Proteome of Megasphaera elsdenii and Anaerobutyricum hallii co-cultures grown on fructose (1 to 312 of 1251)

Megasphaera elsdenii is a rumen bacterium that ferments lactate and sugars to short-chain fatty acids. Anaerobutyricum hallii is a gut anaerobe that forms butyrate and can convert 1,2-propanediol to propionate. The two were grown together in YCFA medium with fructose, and the proteins of both in the cell pellet were measured together.

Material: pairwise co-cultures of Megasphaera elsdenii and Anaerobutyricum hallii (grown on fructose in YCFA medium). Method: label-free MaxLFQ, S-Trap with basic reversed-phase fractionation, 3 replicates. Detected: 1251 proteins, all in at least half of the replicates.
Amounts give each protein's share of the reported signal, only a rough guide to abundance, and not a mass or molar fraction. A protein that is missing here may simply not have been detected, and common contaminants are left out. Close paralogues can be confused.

Rank	Id	Name	Organism	Share (%)
1	AVO75011.1	outer membrane insertion signal	Megasphaera elsdenii	3.8
2	AVO74408.1	NADP-specific glutamate dehydrogenase	Megasphaera elsdenii	3.6
3	AVO74968.1	acyl-CoA dehydrogenase, short-chain specific	Megasphaera elsdenii	3
4	AVO73524.1	3-hydroxybutyryl-CoA dehydrogenase	Megasphaera elsdenii	2.7
5	AVO73523.1	crotonase	Megasphaera elsdenii	2.6
6	AVO73943.1	pyruvate:ferredoxin (flavodoxin) oxidoreductase	Megasphaera elsdenii	2.5
7	AVO74620.1	pyruvate:ferredoxin (flavodoxin) oxidoreductase	Megasphaera elsdenii	2.3
8	AVO74970.1	electron transfer flavoprotein subunit alpha/FixB family protein	Megasphaera elsdenii	2.3
9	AVO75048.1	pyruvate:ferredoxin (flavodoxin) oxidoreductase	Megasphaera elsdenii	2.3
10	AVO74418.1	elongation factor Tu	Megasphaera elsdenii	2.1
11	AVO74657.1	acetyl-CoA C-acetyltransferase	Megasphaera elsdenii	2
12	AVO73558.1	PLP-dependent aminotransferase family protein	Megasphaera elsdenii	1.9
13	AVO74656.1	acetyl-CoA C-acetyltransferase	Megasphaera elsdenii	1.7
14	AVO74018.1	4-hydroxybutyryl-CoA dehydratase	Megasphaera elsdenii	1.6
15	etfB	Electron transfer flavoprotein subunit beta	Megasphaera elsdenii	1.6
16	AVO73846.1	FprA family A-type flavoprotein	Megasphaera elsdenii	1.3
17	AVO74884.1	FAD-binding oxidoreductase	Megasphaera elsdenii	1.2
18	AVO75038.1	hypothetical protein C6362_08905	Megasphaera elsdenii	0.97
19	AVO74508.1	type I glyceraldehyde-3-phosphate dehydrogenase	Megasphaera elsdenii	0.85
20	AVO74144.1	flagellar motor protein MotB	Megasphaera elsdenii	0.69
21	AVO75593.1	glycerol kinase	Megasphaera elsdenii	0.68
22	AVO74322.1	phosphate acetyltransferase	Megasphaera elsdenii	0.64
23	AVO75195.1	F0F1 ATP synthase subunit beta	Megasphaera elsdenii	0.61
24	AVO74289.1	hypothetical protein C6362_04670	Megasphaera elsdenii	0.59
25	AVO74305.1	FAD-dependent oxidoreductase	Megasphaera elsdenii	0.59
26	AVO74243.1	dinitrogenase iron-molybdenum cofactor biosynthesis protein	Megasphaera elsdenii	0.54
27	AVO75295.1	HU family DNA-binding protein	Megasphaera elsdenii	0.5
28	AVO73689.1	chaperonin GroEL	Megasphaera elsdenii	0.46
29	AVO74075.1	50S ribosomal protein L10	Megasphaera elsdenii	0.44
30	AVO74088.1	4-hydroxybutyrate CoA-transferase	Megasphaera elsdenii	0.43
31	AVO74301.1	(Fe-S)-binding protein	Megasphaera elsdenii	0.43
32	AVO75044.1	acetate kinase	Megasphaera elsdenii	0.41
33	AVO74883.1	lactate permease	Megasphaera elsdenii	0.41
34	AVO74300.1	lactate utilization protein C	Megasphaera elsdenii	0.39
35	AVO75334.1	6,7-dimethyl-8-ribityllumazine synthase	Megasphaera elsdenii	0.38
36	AVO73519.1	molecular chaperone DnaK	Megasphaera elsdenii	0.38
37	AVO74047.1	hypothetical protein C6362_03280	Megasphaera elsdenii	0.38
38	AVO73842.1	electron transport complex subunit RsxC	Megasphaera elsdenii	0.37
39	AVO73850.1	universal stress protein	Megasphaera elsdenii	0.36
40	AVO73717.1	IMP dehydrogenase	Megasphaera elsdenii	0.35
41	WP_096241303.1	propanediol/glycerol family dehydratase large subunit	Anaerobutyricum hallii	0.34
42	AVO73965.1	3-deoxy-7-phosphoheptulonate synthase	Megasphaera elsdenii	0.33
43	AVO74295.1	FAD/NAD(P)-binding oxidoreductase	Megasphaera elsdenii	0.32
44	AVO73865.1	basic amino acid ABC transporter substrate-binding protein	Megasphaera elsdenii	0.32
45	AVO74033.1	regulator	Megasphaera elsdenii	0.32
46	AVO74582.1	bifunctional 4-hydroxy-3-methylbut-2-enyl diphosphate reductase/30S ribosomal protein S1	Megasphaera elsdenii	0.31
47	AVO74287.1	pyruvate kinase	Megasphaera elsdenii	0.31
48	AVO73867.1	basic amino acid ABC transporter substrate-binding protein	Megasphaera elsdenii	0.3
49	AVO73805.1	NADH peroxidase	Megasphaera elsdenii	0.3
50	AVO75013.1	ribosome-associated translation inhibitor RaiA	Megasphaera elsdenii	0.3
51	AVO74450.1	DNA-directed RNA polymerase subunit alpha	Megasphaera elsdenii	0.3
52	AVO74805.1	trigger factor	Megasphaera elsdenii	0.3
53	AVO73690.1	co-chaperone GroES	Megasphaera elsdenii	0.29
54	AVO74959.1	Fe-S cluster assembly ATPase SufC	Megasphaera elsdenii	0.29
55	AVO74792.1	cell division protein FtsZ	Megasphaera elsdenii	0.29
56	AVO75202.1	manganese-dependent inorganic pyrophosphatase	Megasphaera elsdenii	0.29
57	AVO75468.1	DUF541 domain-containing protein	Megasphaera elsdenii	0.28
58	AVO73819.1	BREX-3 system P-loop-containing protein BrxF	Megasphaera elsdenii	0.27
59	AVO74417.1	elongation factor G	Megasphaera elsdenii	0.27
60	AVO73923.1	rubrerythrin family protein	Megasphaera elsdenii	0.27
61	AVO75193.1	F0F1 ATP synthase subunit alpha	Megasphaera elsdenii	0.27
62	AVO73687.1	threonine ammonia-lyase	Megasphaera elsdenii	0.26
63	WP_096241211.1	elongation factor Tu	Anaerobutyricum hallii	0.26
64	AVO74101.1	butyryl-CoA:acetate CoA-transferase	Megasphaera elsdenii	0.26
65	AVO75283.1	translation elongation factor Ts	Megasphaera elsdenii	0.25
66	WP_014015309.1	acetyl-CoA hydrolase/transferase family protein	Megasphaera elsdenii	0.25
67	AVO74125.1	desulfoferrodoxin	Megasphaera elsdenii	0.25
68	AVO74036.1	ATP-binding protein	Megasphaera elsdenii	0.24
69	AVO74089.1	elongation factor G	Megasphaera elsdenii	0.24
70	AVO74387.1	elongation factor Tu	Megasphaera elsdenii	0.24
71	AVO74181.1	phosphoenolpyruvate--protein phosphotransferase	Megasphaera elsdenii	0.24
72	AVO73725.1	phosphoenolpyruvate synthase	Megasphaera elsdenii	0.24
73	AVO74425.1	50S ribosomal protein L2	Megasphaera elsdenii	0.23
74	AVO73554.1	cold shock domain-containing protein	Megasphaera elsdenii	0.23
75	AVO74960.1	Fe-S cluster assembly protein SufB	Megasphaera elsdenii	0.23
76	AVO75282.1	30S ribosomal protein S2	Megasphaera elsdenii	0.22
77	AVO74412.1	DNA-directed RNA polymerase subunit beta	Megasphaera elsdenii	0.22
78	AVO74046.1	GGGtGRT protein	Megasphaera elsdenii	0.22
79	WP_096241301.1	diol dehydratase small subunit	Anaerobutyricum hallii	0.22
80	AVO73789.1	argininosuccinate synthase	Megasphaera elsdenii	0.21
81	AVO74413.1	DNA-directed RNA polymerase subunit beta'	Megasphaera elsdenii	0.21
82	AVO75285.1	ribosome recycling factor	Megasphaera elsdenii	0.21
83	AVO74296.1	NAD(P)/FAD-dependent oxidoreductase	Megasphaera elsdenii	0.21
84	AVO74635.1	elongation factor P	Megasphaera elsdenii	0.2
85	AVO73840.1	RnfABCDGE type electron transport complex subunit G	Megasphaera elsdenii	0.2
86	AVO74031.1	serine dehydratase subunit alpha family protein	Megasphaera elsdenii	0.2
87	AVO74511.1	phosphoglycerate kinase	Megasphaera elsdenii	0.2
88	AVO74962.1	SufS family cysteine desulfurase	Megasphaera elsdenii	0.19
89	WP_096239028.1	pyruvate:ferredoxin (flavodoxin) oxidoreductase	Anaerobutyricum hallii	0.19
90	AVO75553.1	outer membrane insertion signal	Megasphaera elsdenii	0.18
91	AVO73495.1	hydrogenase	Megasphaera elsdenii	0.18
92	AVO74512.1	triose-phosphate isomerase	Megasphaera elsdenii	0.18
93	AVO73884.1	glucose-6-phosphate isomerase	Megasphaera elsdenii	0.18
94	AVO73844.1	CTP synthase	Megasphaera elsdenii	0.18
95	AVO74180.1	HPr family phosphocarrier protein	Megasphaera elsdenii	0.18
96	AVO74429.1	50S ribosomal protein L16	Megasphaera elsdenii	0.17
97	AVO74566.1	transketolase	Megasphaera elsdenii	0.17
98	AVO75594.1	aquaporin family protein	Megasphaera elsdenii	0.17
99	AVO73685.1	RidA family protein	Megasphaera elsdenii	0.17
100	CCC72481.1	serine transporter	Megasphaera elsdenii	0.16
101	AVO75064.1	polyribonucleotide nucleotidyltransferase	Megasphaera elsdenii	0.16
102	AVO74961.1	SufD family Fe-S cluster assembly protein	Megasphaera elsdenii	0.16
103	AVO74290.1	hydroxylamine reductase	Megasphaera elsdenii	0.15
104	AVO73736.1	LL-diaminopimelate aminotransferase	Megasphaera elsdenii	0.15
105	AVO73761.1	beta-ketoacyl-[acyl-carrier-protein] synthase II	Megasphaera elsdenii	0.15
106	AVO73757.1	acyl-CoA dehydrogenase	Megasphaera elsdenii	0.15
107	WP_096240983.1	FAD-dependent oxidoreductase	Anaerobutyricum hallii	0.15
108	WP_096239088.1	ABC transporter substrate-binding protein	Anaerobutyricum hallii	0.15
109	AVO74225.1	oligopeptide transporter, OPT family	Megasphaera elsdenii	0.15
110	AVO74381.1	RNase J family beta-CASP ribonuclease	Megasphaera elsdenii	0.15
111	AVO74625.1	30S ribosomal protein S4	Megasphaera elsdenii	0.14
112	AVO74226.1	beta-Ala-His dipeptidase	Megasphaera elsdenii	0.13
113	AVO74448.1	30S ribosomal protein S13	Megasphaera elsdenii	0.13
114	AVO74423.1	50S ribosomal protein L4	Megasphaera elsdenii	0.13
115	WP_096239004.1	glycerol kinase GlpK	Anaerobutyricum hallii	0.13
116	AVO73670.1	L-lactate dehydrogenase	Megasphaera elsdenii	0.13
117	AVO73821.1	lysine--tRNA ligase	Megasphaera elsdenii	0.13
118	AVO75439.1	phosphoribosylformylglycinamidine cyclo-ligase	Megasphaera elsdenii	0.13
119	AVO75179.1	glutamine synthetase	Megasphaera elsdenii	0.13
120	AVO74428.1	30S ribosomal protein S3	Megasphaera elsdenii	0.13
121	WP_014015631.1	iron-containing alcohol dehydrogenase family protein	Megasphaera elsdenii	0.12
122	AVO74807.1	ATP-dependent Clp protease ATP-binding subunit ClpX	Megasphaera elsdenii	0.12
123	AVO74016.1	hypothetical protein C6362_03115	Megasphaera elsdenii	0.12
124	AVO74436.1	30S ribosomal protein S8	Megasphaera elsdenii	0.12
125	AVO73949.1	ribose-phosphate pyrophosphokinase	Megasphaera elsdenii	0.11
126	AVO74297.1	DUF1667 domain-containing protein	Megasphaera elsdenii	0.11
127	AVO74689.1	methylmalonyl-CoA carboxyltransferase	Megasphaera elsdenii	0.11
128	AVO75253.1	formate--tetrahydrofolate ligase	Megasphaera elsdenii	0.11
129	AVO74971.1	threonine--tRNA ligase	Megasphaera elsdenii	0.11
130	AVO75184.1	PFL family protein	Megasphaera elsdenii	0.11
131	AVO75116.1	glucose-1-phosphate adenylyltransferase	Megasphaera elsdenii	0.11
132	AVO74197.1	hypothetical protein C6362_04165	Megasphaera elsdenii	0.11
133	AVO74836.1	S-layer homology domain-containing protein	Megasphaera elsdenii	0.11
134	AVO73709.1	pyruvate carboxylase	Megasphaera elsdenii	0.1
135	AVO73854.1	universal stress protein	Megasphaera elsdenii	0.1
136	AVO75600.1	capsule assembly Wzi family protein	Megasphaera elsdenii	0.1
137	AVO74201.1	adenylosuccinate synthase	Megasphaera elsdenii	0.1
138	AVO75182.1	alpha-D-glucose phosphate-specific phosphoglucomutase	Megasphaera elsdenii	0.1
139	WP_014015875.1	outer membrane protein assembly factor	Megasphaera elsdenii	0.1
140	AVO74074.1	50S ribosomal protein L7/L12	Megasphaera elsdenii	0.1
141	WP_096238951.1	enoyl-CoA hydratase	Anaerobutyricum hallii	0.1
142	AVO74211.1	hydroxyacid dehydrogenase	Megasphaera elsdenii	0.1
143	CCC74192.1	glucose-1-phosphate adenylyltransferase	Megasphaera elsdenii	0.098
144	WP_021906452.1	electron transfer flavoprotein subunit beta/FixA family protein	Anaerobutyricum hallii	0.098
145	AVO74306.1	ferredoxin family protein	Megasphaera elsdenii	0.097
146	AVO73480.1	translational GTPase TypA	Megasphaera elsdenii	0.097
147	AVO74813.1	alanine--tRNA ligase	Megasphaera elsdenii	0.095
148	AVO73494.1	50S ribosomal protein L21	Megasphaera elsdenii	0.095
149	AVO73590.1	cysteine--tRNA ligase	Megasphaera elsdenii	0.094
150	AVO74874.1	diaminopimelate decarboxylase	Megasphaera elsdenii	0.094
151	AVO75063.1	30S ribosomal protein S15	Megasphaera elsdenii	0.093
152	AVO73963.1	3-dehydroquinate synthase	Megasphaera elsdenii	0.093
153	AVO75177.1	30S ribosomal protein S21	Megasphaera elsdenii	0.093
154	AVO73961.1	chorismate synthase	Megasphaera elsdenii	0.093
155	AVO73960.1	shikimate dehydrogenase	Megasphaera elsdenii	0.092
156	AVO75191.1	ATP synthase F0 subunit B	Megasphaera elsdenii	0.09
157	AVO74076.1	50S ribosomal protein L1	Megasphaera elsdenii	0.09
158	AVO73876.1	cell division protein SepF	Megasphaera elsdenii	0.089
159	WP_096241302.1	propanediol/glycerol family dehydratase medium subunit	Anaerobutyricum hallii	0.089
160	AVO74646.1	arginine repressor	Megasphaera elsdenii	0.088
161	AVO74804.1	phenylalanine--tRNA ligase subunit beta	Megasphaera elsdenii	0.087
162	AVO73710.1	nitroreductase family protein	Megasphaera elsdenii	0.087
163	AVO73564.1	translation initiation factor IF-2	Megasphaera elsdenii	0.086
164	AVO74086.1	phosphopyruvate hydratase	Megasphaera elsdenii	0.086
165	AVO75194.1	ATP synthase F1 subunit gamma	Megasphaera elsdenii	0.085
166	AVO74754.1	thioesterase	Megasphaera elsdenii	0.085
167	AVO74443.1	adenylate kinase	Megasphaera elsdenii	0.084
168	AVO74911.1	uracil phosphoribosyltransferase	Megasphaera elsdenii	0.084
169	AVO73684.1	CBS domain-containing protein	Megasphaera elsdenii	0.084
170	AVO75102.1	electron transfer flavoprotein beta subunit/FixA family protein	Megasphaera elsdenii	0.083
171	AVO75322.1	methionine adenosyltransferase	Megasphaera elsdenii	0.083
172	AVO75103.1	electron transfer flavoprotein subunit alpha/FixB family protein	Megasphaera elsdenii	0.082
173	AVO75058.1	aspartate--tRNA ligase	Megasphaera elsdenii	0.082
174	AVO74416.1	30S ribosomal protein S7	Megasphaera elsdenii	0.081
175	WP_005346657.1	ketol-acid reductoisomerase	Anaerobutyricum hallii	0.081
176	AVO74061.1	methionine--tRNA ligase	Megasphaera elsdenii	0.08
177	AVO75227.1	flavodoxin family protein	Megasphaera elsdenii	0.08
178	AVO75320.1	bifunctional phosphopantothenoylcysteine decarboxylase/phosphopantothenate--cysteine ligase CoaBC	Megasphaera elsdenii	0.08
179	AVO74451.1	50S ribosomal protein L17	Megasphaera elsdenii	0.079
180	AVO74554.1	TolC family protein	Megasphaera elsdenii	0.079
181	WP_096241174.1	substrate-binding domain-containing protein	Anaerobutyricum hallii	0.079
182	AVO73835.1	Lrp/AsnC family transcriptional regulator	Megasphaera elsdenii	0.079
183	AVO75196.1	F0F1 ATP synthase subunit epsilon	Megasphaera elsdenii	0.077
184	WP_096241090.1	50S ribosomal protein L10	Anaerobutyricum hallii	0.077
185	AVO75530.1	ATP-dependent protease ATPase subunit HslU	Megasphaera elsdenii	0.077
186	AVO75000.1	aspartate kinase	Megasphaera elsdenii	0.077
187	AVO73591.1	glutamate--tRNA ligase	Megasphaera elsdenii	0.077
188	AVO74573.1	recombinase RecA	Megasphaera elsdenii	0.077
189	AVO74231.1	phosphoribosylformylglycinamidine synthase	Megasphaera elsdenii	0.076
190	AVO73841.1	RnfABCDGE type electron transport complex subunit D	Megasphaera elsdenii	0.075
191	AVO73518.1	molecular chaperone DnaJ	Megasphaera elsdenii	0.075
192	AVO74537.1	dihydroxyacetone kinase subunit DhaK	Megasphaera elsdenii	0.075
193	AVO74338.1	adenylosuccinate lyase	Megasphaera elsdenii	0.075
194	AVO75348.1	adenosylhomocysteinase	Megasphaera elsdenii	0.075
195	AVO74182.1	basic amino acid ABC transporter substrate-binding protein	Megasphaera elsdenii	0.074
196	AVO74439.1	30S ribosomal protein S5	Megasphaera elsdenii	0.074
197	AVO74929.1	isoleucine--tRNA ligase	Megasphaera elsdenii	0.074
198	AVO75218.1	6-phosphofructokinase	Megasphaera elsdenii	0.074
199	AVO74966.1	leucine--tRNA ligase	Megasphaera elsdenii	0.073
200	AVO74058.1	hexokinase	Megasphaera elsdenii	0.073
201	AVO74799.1	hypothetical protein C6362_07570	Megasphaera elsdenii	0.073
202	AVO74078.1	transcription termination/antitermination protein NusG	Megasphaera elsdenii	0.073
203	WP_096239601.1	dihydroxyacetone kinase subunit DhaK	Anaerobutyricum hallii	0.073
204	AVO74583.1	ribosome biogenesis GTPase Der	Megasphaera elsdenii	0.072
205	AVO73682.1	glutamine-hydrolyzing GMP synthase	Megasphaera elsdenii	0.072
206	CCC72580.1	serine transporter	Megasphaera elsdenii	0.072
207	WP_014016167.1	alpha/beta fold hydrolase	Megasphaera elsdenii	0.072
208	AVO74011.1	PTS glucose transporter subunit IIA	Megasphaera elsdenii	0.071
209	WP_014015863.1	class II fructose-bisphosphatase	Megasphaera elsdenii	0.071
210	CCC72305.1	ostA-like protein	Megasphaera elsdenii	0.07
211	AVO75284.1	UMP kinase	Megasphaera elsdenii	0.07
212	AVO75197.1	glycine--tRNA ligase subunit alpha	Megasphaera elsdenii	0.07
213	AVO74233.1	single-stranded DNA-binding protein	Megasphaera elsdenii	0.069
214	AVO73737.1	redox-regulated ATPase YchF	Megasphaera elsdenii	0.069
215	WP_096239574.1	bifunctional 4-hydroxy-3-methylbut-2-enyl diphosphate reductase/30S ribosomal protein S1	Anaerobutyricum hallii	0.069
216	AVO75488.1	Asp-tRNA(Asn)/Glu-tRNA(Gln) amidotransferase subunit GatA	Megasphaera elsdenii	0.069
217	WP_014016428.1	aminotransferase class I/II-fold pyridoxal phosphate-dependent enzyme	Megasphaera elsdenii	0.069
218	AVO75303.1	hypothetical protein C6362_10305	Megasphaera elsdenii	0.069
219	AVO74795.1	ADP-glyceromanno-heptose 6-epimerase	Megasphaera elsdenii	0.069
220	AVO74526.1	phosphoglucosamine mutase	Megasphaera elsdenii	0.069
221	AVO74806.1	ATP-dependent Clp endopeptidase, proteolytic subunit ClpP	Megasphaera elsdenii	0.068
222	AVO74238.1	D-cysteine desulfhydrase family protein	Megasphaera elsdenii	0.068
223	AVO75538.1	ATP-dependent helicase	Megasphaera elsdenii	0.067
224	AVO75292.1	proline--tRNA ligase	Megasphaera elsdenii	0.066
225	AVO74489.1	dihydroorotase	Megasphaera elsdenii	0.066
226	AVO75487.1	Asp-tRNA(Asn)/Glu-tRNA(Gln) amidotransferase subunit GatB	Megasphaera elsdenii	0.066
227	AVO74831.1	UPF0365 family protein	Megasphaera elsdenii	0.064
228	AVO74438.1	50S ribosomal protein L18	Megasphaera elsdenii	0.064
229	AVO74049.1	hypothetical protein C6362_03290	Megasphaera elsdenii	0.064
230	AVO75531.1	ATP-dependent protease subunit HslV	Megasphaera elsdenii	0.063
231	AVO74802.1	acyl-CoA dehydrogenase	Megasphaera elsdenii	0.063
232	AVO74114.1	hydrogenase expression/formation protein HypE	Megasphaera elsdenii	0.063
233	AVO73786.1	3-hydroxyacyl-[acyl-carrier-protein] dehydratase FabZ	Megasphaera elsdenii	0.062
234	AVO74432.1	50S ribosomal protein L14	Megasphaera elsdenii	0.061
235	AVO74545.1	serine--tRNA ligase	Megasphaera elsdenii	0.061
236	WP_014015817.1	ABC transporter substrate-binding protein	Megasphaera elsdenii	0.06
237	AVO74599.1	redox-sensing transcriptional repressor Rex	Megasphaera elsdenii	0.06
238	WP_096241126.1	30S ribosomal protein S8	Anaerobutyricum hallii	0.059
239	AVO74678.1	YebC/PmpR family DNA-binding transcriptional regulator	Megasphaera elsdenii	0.059
240	AVO73765.1	[acyl-carrier-protein] S-malonyltransferase	Megasphaera elsdenii	0.059
241	AVO74910.1	ribose 5-phosphate isomerase B	Megasphaera elsdenii	0.059
242	AVO73723.1	kinase/pyrophosphorylase	Megasphaera elsdenii	0.059
243	AVO74014.1	glycerol dehydrogenase	Megasphaera elsdenii	0.058
244	AVO74007.1	lactate utilization protein	Megasphaera elsdenii	0.058
245	AVO75304.1	F420-0:Gamma-glutamyl ligase	Megasphaera elsdenii	0.058
246	WP_014015846.1	phosphate acetyltransferase	Megasphaera elsdenii	0.058
247	AVO75299.1	hypothetical protein C6362_10285	Megasphaera elsdenii	0.058
248	AVO74509.1	2,3-bisphosphoglycerate-independent phosphoglycerate mutase	Megasphaera elsdenii	0.057
249	AVO75047.1	LysR family transcriptional regulator	Megasphaera elsdenii	0.057
250	AVO74491.1	carbamoyl-phosphate synthase large subunit	Megasphaera elsdenii	0.057
251	AVO74244.1	glutaredoxin	Megasphaera elsdenii	0.057
252	AVO74435.1	30S ribosomal protein S14	Megasphaera elsdenii	0.057
253	AVO74490.1	carbamoyl-phosphate synthase small subunit	Megasphaera elsdenii	0.057
254	AVO74434.1	50S ribosomal protein L5	Megasphaera elsdenii	0.056
255	AVO75571.1	ATP-dependent metallopeptidase FtsH/Yme1/Tma family protein	Megasphaera elsdenii	0.056
256	AVO74648.1	4-hydroxy-tetrahydrodipicolinate reductase	Megasphaera elsdenii	0.056
257	AVO75198.1	glycine--tRNA ligase subunit beta	Megasphaera elsdenii	0.055
258	AVO75467.1	phosphomethylpyrimidine synthase ThiC	Megasphaera elsdenii	0.055
259	AVO74485.1	orotate phosphoribosyltransferase	Megasphaera elsdenii	0.054
260	AVO74466.1	nucleotide sugar dehydrogenase	Megasphaera elsdenii	0.054
261	AVO75099.1	type I-C CRISPR-associated protein Cas7/Csd2	Megasphaera elsdenii	0.054
262	AVO75265.1	FAA hydrolase family protein	Megasphaera elsdenii	0.054
263	AVO74664.1	pyridoxal phosphate-dependent aminotransferase	Megasphaera elsdenii	0.054
264	AVO74522.1	Rrf2 family transcriptional regulator	Megasphaera elsdenii	0.054
265	AVO74575.1	ribonuclease Y	Megasphaera elsdenii	0.054
266	AVO75437.1	IMP cyclohydrolase	Megasphaera elsdenii	0.054
267	AVO74409.1	fructose-bisphosphatase class III	Megasphaera elsdenii	0.054
268	WP_096239055.1	6-phosphofructokinase	Anaerobutyricum hallii	0.053
269	AVO75485.1	glutamine--tRNA ligase/YqeY domain fusion protein	Megasphaera elsdenii	0.053
270	AVO74178.1	1-phosphofructokinase	Megasphaera elsdenii	0.053
271	WP_005344954.1	30S ribosomal protein S7	Anaerobutyricum hallii	0.053
272	AVO73822.1	transcription elongation factor GreA	Megasphaera elsdenii	0.052
273	AVO74004.1	thiamine phosphate synthase	Megasphaera elsdenii	0.052
274	AVO73824.1	type III pantothenate kinase	Megasphaera elsdenii	0.052
275	AVO74661.1	50S ribosomal protein L35	Megasphaera elsdenii	0.051
276	AVO74411.1	tyrosine--tRNA ligase	Megasphaera elsdenii	0.051
277	AVO73962.1	3-phosphoshikimate 1-carboxyvinyltransferase	Megasphaera elsdenii	0.051
278	AVO74077.1	50S ribosomal protein L11	Megasphaera elsdenii	0.051
279	AVO73481.1	flavodoxin family protein	Megasphaera elsdenii	0.05
280	AVO75015.1	preprotein translocase subunit SecA	Megasphaera elsdenii	0.05
281	AVO74156.1	NAD-dependent isocitrate dehydrogenase	Megasphaera elsdenii	0.05
282	AVO74179.1	PTS fructose transporter subunit IIC	Megasphaera elsdenii	0.05
283	AVO74457.1	polysaccharide export protein	Megasphaera elsdenii	0.05
284	AVO75373.1	anaerobic sulfite reductase subunit AsrA	Megasphaera elsdenii	0.049
285	AVO75375.1	sulfite reductase subunit C	Megasphaera elsdenii	0.049
286	WP_096240551.1	chaperonin GroEL	Anaerobutyricum hallii	0.049
287	WP_096239083.1	class II fructose-1,6-bisphosphate aldolase	Anaerobutyricum hallii	0.049
288	WP_096239530.1	PTS mannose transporter subunit IIAB	Anaerobutyricum hallii	0.048
289	AVO73778.1	3-deoxy-8-phosphooctulonate synthase	Megasphaera elsdenii	0.048
290	AVO74091.1	aminopeptidase	Megasphaera elsdenii	0.048
291	WP_014015347.1	S-layer homology domain-containing protein	Megasphaera elsdenii	0.047
292	AVO74788.1	undecaprenyldiphospho-muramoylpentapeptide beta-N-acetylglucosaminyltransferase	Megasphaera elsdenii	0.046
293	WP_096241125.1	50S ribosomal protein L6	Anaerobutyricum hallii	0.046
294	AVO74441.1	50S ribosomal protein L15	Megasphaera elsdenii	0.046
295	AVO73520.1	nucleotide exchange factor GrpE	Megasphaera elsdenii	0.046
296	AVO74691.1	acetyl-CoA carboxylase biotin carboxyl carrier protein subunit	Megasphaera elsdenii	0.046
297	AVO74668.1	phosphoribosylaminoimidazolecarboxamide formyltransferase	Megasphaera elsdenii	0.046
298	AVO75192.1	ATP synthase F1 subunit delta	Megasphaera elsdenii	0.046
299	CCC72502.1	P-protein	Megasphaera elsdenii	0.046
300	WP_096241283.1	phosphate acetyltransferase	Anaerobutyricum hallii	0.045
301	AVO74384.1	50S ribosomal protein L9	Megasphaera elsdenii	0.045
302	AVO74773.1	purine-nucleoside phosphorylase	Megasphaera elsdenii	0.045
303	AVO73964.1	prephenate dehydrogenase/arogenate dehydrogenase family protein	Megasphaera elsdenii	0.045
304	AVO74780.1	peptidase M16	Megasphaera elsdenii	0.045
305	AVO74131.1	ferritin	Megasphaera elsdenii	0.045
306	AVO74981.1	efflux RND transporter periplasmic adaptor subunit	Megasphaera elsdenii	0.044
307	AVO73482.1	serine dehydratase subunit alpha family protein	Megasphaera elsdenii	0.044
308	AVO74527.1	glutamine--fructose-6-phosphate transaminase (isomerizing)	Megasphaera elsdenii	0.044
309	AVO75186.1	UDP-N-acetylglucosamine 2-epimerase (non-hydrolyzing)	Megasphaera elsdenii	0.043
310	AVO74087.1	DNA gyrase subunit A	Megasphaera elsdenii	0.043
311	WP_014017050.1	multidrug efflux RND transporter permease subunit	Megasphaera elsdenii	0.043
312	AVO74248.1	branched-chain amino acid aminotransferase	Megasphaera elsdenii	0.043

The top is dominated by M. elsdenii. It contributes several pyruvate:ferredoxin oxidoreductases, the butyryl-CoA-forming enzymes, electron transfer flavoproteins, a 4-hydroxybutyryl-CoA dehydratase, and a lactate permease with a lactate utilization protein. A. hallii appears mainly through a propanediol/glycerol dehydratase subunit, so it likely forms a smaller part of the culture.